== MAP3K7 Mitogen-activated protein kinase kinase kinase 7, Bos taurus ==

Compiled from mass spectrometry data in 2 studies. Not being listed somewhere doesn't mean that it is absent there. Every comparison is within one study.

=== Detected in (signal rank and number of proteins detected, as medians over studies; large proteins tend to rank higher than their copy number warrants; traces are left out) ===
myoblasts	rank 1400 of 4800 (1 study)
granulosa cells	rank 2600 of 4100 (1 study)

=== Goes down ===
conventional differentiation medium vs undifferentiated myoblasts in myoblast medium [primary bovine myoblast lines derived from skeletal muscle and expanded in culture]: 1.5x (n=2)